TurboID proximity labeling of GTP-locked versus GDP-locked Rab2 in Drosophila neurons

Rab2 is a small GTPase found on neuropeptide-containing dense core vesicles, and flies lacking it lose most retrograde, dynein-driven transport of these vesicles in axons. To find proteins that sit near the active form, the biotin ligase TurboID was fused to a GTP-locked Rab2 (Q65L) or to a GDP-locked, inactive Rab2 (S20N). Each fusion was expressed in all neurons of the fly under an elav driver. Biotinylated proteins were then captured on streptavidin beads and quantified by label-free mass spectrometry, with the inactive form serving as the comparison.

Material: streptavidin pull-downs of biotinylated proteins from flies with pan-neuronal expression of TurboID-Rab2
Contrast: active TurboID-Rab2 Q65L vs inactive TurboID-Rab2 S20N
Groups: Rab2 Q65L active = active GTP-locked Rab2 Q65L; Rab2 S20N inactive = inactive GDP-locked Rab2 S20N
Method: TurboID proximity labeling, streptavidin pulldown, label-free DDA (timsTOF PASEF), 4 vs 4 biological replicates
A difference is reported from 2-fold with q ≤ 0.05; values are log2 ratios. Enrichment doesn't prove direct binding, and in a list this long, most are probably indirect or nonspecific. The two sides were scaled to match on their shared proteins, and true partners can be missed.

Of 1432 proteins compared, 217 were enriched.

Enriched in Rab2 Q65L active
syd, JNK-interacting protein 3: +8.5, 4/4 agree
Atg9, Autophagy-related protein 9: +7.6, 4/4 agree
Trpml, SD02261p: +7.2, 4/4 agree
Dmel\CG11807, SD03973p: +6.6, 4/4 agree
Dmel\CG9356, GH05665p: +6.0, 4/4 agree
CG14261, Uncharacterized protein, isoform G: +5.5, 4/4 agree
raptor, Raptor, isoform B: +5.4, 4/4 agree
Dmel\CG6707, Phosphatidylinositol-4,5-bisphosphate 4-phosphatase: +5.3, 4/4 agree
Golgin245, Golgin-245: +5.3, 4/4 agree
mdcds_8484, LD19823p: +5.2, 4/4 agree
Cog2, Conserved oligomeric Golgi complex subunit 2: +5.2, 4/4 agree
Start1, Steroidogenic acute regulatory protein-like: +4.8, 4/4 agree
PP2C, GM14138p: +4.8, 4/4 agree
dor, Vacuolar protein sorting-associated protein 18 homolog: +4.7, 4/4 agree
CG15099, Protein DOP1 homolog: +4.5, 4/4 agree
mon2, Protein MON2 homolog: +4.5, 4/4 agree
garz, Golgi-specific brefeldin A-resistance guanine nucleotide exchange factor 1: +4.2, 4/4 agree
RagC-D, GH16429p: +4.2, 4/4 agree
Syx13, LD27581p: +4.2, 4/4 agree
Dm_2L:23546, Uncharacterized protein, isoform D: +4.2, 4/4 agree
TBC1D16, FI04439p: +4.1, 4/4 agree
Rme-8, Receptor mediated endocytosis 8, isoform B: +4.0, 4/4 agree
Ostm1, GH26007p: +4.0, 4/4 agree
Snx3, Sorting nexin-3: +4.0, 4/4 agree
ClC-b, Chloride channel protein: +4.0, 4/4 agree
Sytalpha, Synaptotagmin alpha, isoform A: +3.7, 4/4 agree
BORCS6, BLOC-1 related complex subunit 6, isoform A: +3.7, 4/4 agree
CG31729-RA, Phospholipid-transporting ATPase: +3.7, 4/4 agree
Syb, Synaptobrevin: +3.6, 4/4 agree
Lrp4, IP21864p: +3.6, 4/4 agree
Nrx-IV, Neurexin-4: +3.5, 3/3 agree
CG1513-RA, Oxysterol-binding protein: +3.4, 4/4 agree
lt, Vacuolar protein sorting-associated protein 41 homolog: +3.4, 4/4 agree
Vps16A, Vacuolar protein sorting-associated protein 16 homolog: +3.3, 4/4 agree
IA-2, IA-2 protein tyrosine phosphatase, isoform D: +3.3, 4/4 agree
BicD, Protein bicaudal D: +3.3, 4/4 agree
Golgin84, Golgin-84: +3.3, 4/4 agree
rg, Neurobeachin: +3.2, 4/4 agree
Syt4, FI18813p1: +3.2, 4/4 agree
CG5382, Zinc finger protein-like 1 homolog: +3.2, 4/4 agree
hook, Protein hook: +3.1, 4/4 agree
VAChT, Vesicular acetylcholine transporter: +3.1, 4/4 agree
p115, General vesicular transport factor p115: +3.0, 4/4 agree
GCC185, FI04457p: +2.9, 4/4 agree
Fas2, Fasciclin-2: +2.9, 4/4 agree
coch, Uncharacterized protein, isoform G: +2.8, 4/4 agree
Syx16, Syntaxin 16: +2.8, 4/4 agree
hzg, Phosphatase Herzog: +2.7, 3/3 agree
w, Protein white: +2.7, 4/4 agree
Syt7, Synaptotagmin 7, isoform A: +2.7, 4/4 agree
MESK2, Misexpression suppressor of KSR 2, isoform B: +2.7, 3/3 agree
VGlut1, Vesicular glutamate transporter, isoform A: +2.6, 4/4 agree
Csp, DnaJ homolog subfamily C member 5 homolog: +2.6, 4/4 agree
fab1, Putative 1-phosphatidylinositol 3-phosphate 5-kinase: +2.5, 4/4 agree
c11.1, C11.1, isoform A: +2.5, 4/4 agree
Sema1b, MIP07328p: +2.5, 4/4 agree
Tret1, Trehalose transporter 1: +2.5, 4/4 agree
Dmel\CG8500, FI18258p1: +2.5, 3/3 agree
Rab32, Rab32, isoform B: +2.5, 4/4 agree
Dmel\CG12531, Uncharacterized protein, isoform B: +2.4, 4/4 agree
PRL-1, PRL-1 phosphatase: +2.4, 4/4 agree
Dmel\CG4199, Uncharacterized protein, isoform A: +2.4, 3/3 agree
jp, GH28348p: +2.4, 4/4 agree
BEST:CK00459, Sodium/nucleoside cotransporter: +2.3, 4/4 agree
CG5226-RA, Transporter: +2.2, 4/4 agree
Fire-like, ascorbate ferrireductase (transmembrane): +2.2, 4/4 agree
Dmel\CG9205, LD10220p: +2.2, 4/4 agree
Vps20, Vacuolar protein sorting 20, isoform A: +2.2, 3/3 agree
mGluR, Metabotropic glutamate receptor: +2.2, 4/4 agree
Syt1, Synaptotagmin 1: +2.2, 4/4 agree
jus, GH11945p: +2.2, 4/4 agree
Pex23, Tectonin beta-propeller repeat-containing protein: +2.2, 4/4 agree
Gmap, Golgi microtubule-associated protein, isoform D: +2.2, 4/4 agree
numb, Protein numb: +2.2, 4/4 agree
mgl, Megalin, isoform A: +2.2, 4/4 agree
MSBP, LD12946p: +2.2, 4/4 agree
red, RH05737p: +2.1, 4/4 agree
Tmf, FI19713p1: +2.1, 4/4 agree
Klc, Kinesin light chain: +2.1, 4/4 agree
Rer1, Uncharacterized protein, isoform C: +2.1, 4/4 agree
Mdr50, ABC-type xenobiotic transporter: +2.1, 4/4 agree
Shaw, Potassium voltage-gated channel protein Shaw: +2.0, 4/4 agree
Wwox, WW domain-containing oxidoreductase: +2.0, 3/3 agree
Pi4KIIalpha, Phosphatidylinositol 4-kinase type 2: +2.0, 4/4 agree
Ykt6, LD34211p: +2.0, 4/4 agree
wdp, Protein windpipe: +2.0, 4/4 agree
B7Z122, Transporter: +2.0, 4/4 agree
cbs: +1.9, 4/4 agree
ClC-c, Chloride channel protein: +1.9, 4/4 agree
Dmel\CG10132, GH25853p: +1.9, 4/4 agree
Pex3, Peroxisomal biogenesis factor 3: +1.9, 4/4 agree
GM130, Golgi matrix protein 130 kD: +1.9, 4/4 agree
CD98hc, alpha-glucosidase: +1.9, 4/4 agree
OtopLa, Otopetrin-like a, isoform G: +1.9, 4/4 agree
mmd, Mind-meld, isoform G: +1.9, 4/4 agree
fra, Frazzled, isoform B: +1.9, 4/4 agree
RhoGAP68F, Rho GTPase-activating protein 68F: +1.9, 4/4 agree
mew, Integrin alpha-PS1: +1.9, 4/4 agree
iPLA2-VIA, phospholipase A2: +1.9, 4/4 agree
plx, Pollux, isoform F: +1.9, 4/4 agree
Vps35, Vacuolar protein sorting-associated protein 35: +1.9, 3/3 agree
Blos4, Biogenesis of lysosome-related organelles complex 1 subunit 4: +1.9, 4/4 agree
Grasp65, Grasp65: +1.9, 4/4 agree
Gos28, Golgi SNAP receptor complex member 1: +1.8, 4/4 agree
Dmel\CG17660, GH17801p: +1.8, 4/4 agree
Wdfy2, LD41958p: +1.8, 3/3 agree
Atg17, RB1-inducible coiled-coil protein 1: +1.8, 3/3 agree
Rbcn-3B, Rabconnectin-3B, isoform A: +1.8, 4/4 agree
Rab3, Ras-related protein Rab-3: +1.8, 3/3 agree
drpr, Protein draper: +1.8, 3/3 agree
Muted, Biogenesis of lysosome-related organelles complex 1 subunit 5: +1.8, 4/4 agree
TM4SF, Tetraspanin: +1.8, 4/4 agree
Gli, FI18641p1: +1.7, 3/3 agree
GluClalpha, Glutamate-gated chloride channel: +1.7, 4/4 agree
sp3, Spermathreecae, isoform D: +1.7, 4/4 agree
Fam114A, FI01459p: +1.7, 4/4 agree
Rab3-GEF, MAP kinase-activating death domain protein: +1.7, 4/4 agree
fws, Conserved oligomeric Golgi complex subunit 5: +1.7, 4/4 agree
Hk, HL08167p: +1.7, 4/4 agree
gish, non-specific serine/threonine protein kinase: +1.7, 4/4 agree
mge, Mitochondrial import receptor subunit TOM22 homolog: +1.7, 3/3 agree
GlcAT-P, Galactosylgalactosylxylosylprotein 3-beta-glucuronosyltransferase P: +1.6, 4/4 agree
Nup44A, Nucleoporin seh1: +1.6, 4/4 agree
Snx16, SD19533p: +1.6, 4/4 agree
didum, Dilute class unconventional myosin, isoform C: +1.6, 3/3 agree
RSG7, LP21163p: +1.6, 4/4 agree
galectin, Galectin: +1.6, 4/4 agree
Vha100-1, V-type proton ATPase subunit a: +1.5, 4/4 agree
Dmel\CG7785, RE37682p: +1.5, 3/3 agree
Sec22, EG:34F3.8 protein: +1.5, 4/4 agree
CG5065, Putative fatty acyl-CoA reductase CG5065: +1.5, 4/4 agree
out, BcDNA.LD28120: +1.5, 4/4 agree
Stacl, Stac-like, isoform W: +1.5, 3/3 agree
nrv3, FI04632p: +1.5, 4/4 agree
Mrp5, Multidrug resistance protein 5, isoform A: +1.5, 4/4 agree
Vps26, Vacuolar protein sorting-associated protein 26: +1.5, 3/3 agree
hlk, L(2)01289 long form: +1.5, 3/3 agree
path, Proton-coupled amino acid transporter-like protein pathetic: +1.5, 4/4 agree
nmd, GH08677p: +1.5, 3/3 agree
Rbcn-3A, Rabconnectin-3A: +1.5, 4/4 agree
Dg, Dystroglycan 1: +1.5, 4/4 agree
Lamtor3, Ragulator complex protein LAMTOR3 homolog: +1.4, 4/4 agree
Dmel\CG32536, LD05272p: +1.4, 4/4 agree
Past1, Achaete scute target 1, isoform B: +1.4, 4/4 agree
Ocrl, EG:86E4.5 protein: +1.4, 3/3 agree
Q9W1D9, Oxysterol-binding protein: +1.4, 3/3 agree
Vps13, Intermembrane lipid transfer protein Vps13: +1.4, 4/4 agree
Rab11, Rab11: +1.4, 4/4 agree
Cisd, CDGSH iron-sulfur domain protein: +1.4, 4/4 agree
loaf, Lost and found, isoform C: +1.4, 4/4 agree
Snap25, Synaptosomal-associated protein 25: +1.4, 4/4 agree
Rac2, Ras-related protein Rac2: +1.3, 3/3 agree
Dmel\CG3106, GH10201p: +1.3, 4/4 agree
Syx5, Syntaxin-5: +1.3, 4/4 agree
acs, Proton-coupled amino acid transporter-like protein acs: +1.3, 4/4 agree
Osbp, Oxysterol-binding protein: +1.3, 4/4 agree
Pvr, Receptor protein-tyrosine kinase: +1.3, 4/4 agree
nrv1, Sodium/potassium-transporting ATPase subunit beta-1: +1.3, 4/4 agree
Mec2, Mec2: +1.3, 4/4 agree
Spase25, Signal peptidase complex subunit 2: +1.3, 3/3 agree
Rip11, Rab11 interacting protein, isoform E: +1.3, 3/3 agree
Slc25A46a, GH15472p: +1.3, 4/4 agree
nrv2, Sodium/potassium-transporting ATPase subunit beta-2: +1.3, 4/4 agree
Mtx2, LD33138p: +1.3, 4/4 agree
Slh, Protein sly1 homolog: +1.3, 4/4 agree
Gorab, RAB6-interacting golgin: +1.2, 3/3 agree
fax, Failed axon connections: +1.2, 4/4 agree
tweek, Tweek, isoform I: +1.2, 3/3 agree
Tom20, LD34461p: +1.2, 4/4 agree
Akap200, A-kinase anchor protein 200: +1.2, 4/4 agree
mys, Integrin beta-PS: +1.2, 4/4 agree
Atg13, Autophagy-related protein 13 homolog: +1.2, 4/4 agree
Dmel\CG11151, GEO07753p1: +1.2, 4/4 agree
Synd, LD46328p: +1.2, 3/3 agree
kcc, Kazachoc, isoform D: +1.1, 4/4 agree
Crag, DENN domain-containing protein Crag: +1.1, 4/4 agree
Hsc70-1, Heat shock 70 kDa protein cognate 1: +1.1, 4/4 agree
nahoda, GH04942p: +1.1, 4/4 agree
Syx1A, Syntaxin-1A: +1.1, 4/4 agree
Mfe2, Peroxisomal multifunctional enzyme type 2: +1.1, 4/4 agree
CHIP: +1.1, 4/4 agree
Rab1, FI01544p: +1.1, 4/4 agree
BcDNA:RH31685, FI20128p1: +1.1, 4/4 agree
Tango5, FI17817p1: +1.1, 3/3 agree
stnB, Protein stoned-B: +1.1, 4/4 agree
uif, Uninflatable, isoform B: +1.1, 4/4 agree
Vmat, FI07245p: +1.1, 4/4 agree
Atg16, Autophagy-related 16, isoform C: +1.0, 3/3 agree
Evi5, Ecotropic viral integration site 5 ortholog: +1.0, 4/4 agree
PMCA, Calcium-transporting ATPase: +1.0, 4/4 agree
Ehbp1, Eps15 homology domain containing protein-binding protein 1, isoform G: +1.0, 4/4 agree
Dmel\CG30392, Uncharacterized protein, isoform A: +1.0, 4/4 agree

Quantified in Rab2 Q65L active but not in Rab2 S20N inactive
Blos2, Biogenesis of lysosome-related organelles complex 1 subunit 2: 4/4 replicates
BORCS5, BLOC-1-related complex subunit 5: 4/4 replicates
Atg4b, Cysteine protease: 4/4 replicates
car, Vacuolar protein sorting-associated protein 33A: 4/4 replicates
Lamtor1, Ragulator complex protein LAMTOR1: 4/4 replicates
Dmel\CG6398, LD36024p: 4/4 replicates
Nhe3, Sodium/hydrogen exchanger: 4/4 replicates
nebu, Nebulosa, isoform A: 4/4 replicates
Golgin104, Golgin 104: 4/4 replicates
Hsl, Hormone-sensitive lipase, isoform A: 4/4 replicates
PICK1, PRKCA-binding protein: 4/4 replicates
BORCS7, BLOC-1-related complex subunit 7: 4/4 replicates
Vamp7, Vesicle-associated membrane protein 7: 4/4 replicates
Scamp, Secretory carrier-associated membrane protein: 4/4 replicates
Pex11ab, Peroxin 11: 4/4 replicates
Snapin, SNAPIN protein homolog: 4/4 replicates
ergic53, Ergic53, isoform A: 4/4 replicates
mv, Lysosomal-trafficking regulator: 4/4 replicates
Dmel\CG5439, LD35592p: 4/4 replicates
Syx7, LD23667p: 4/4 replicates
DEF8, Differentially expressed in FDCP 8 homolog: 4/4 replicates
ZnT35C, RE54080p: 4/4 replicates
Nep3, Neprilysin-3: 4/4 replicates
Arfip, Arfaptin: 4/4 replicates
LpR1, FI11925p: 4/4 replicates

The most enriched protein is Sunday driver (Syd, the fly JIP3/4), a dynein and kinesin-1 adaptor. Alongside it are HOPS tethering subunits (Vps18/dor, Vps33A/car), several BORC subunits that activate Arl8, Golgi proteins such as Golgin-245, GM130 and Cog2, and lysosome and autophagy proteins such as Atg9, Trpml and LAMTOR1, which matches Rab2's known roles at the Golgi and in lysosome fusion. Proximity labeling reports neighbours rather than direct binders, and proteins labeled equally by both Rab2 forms do not appear as enriched.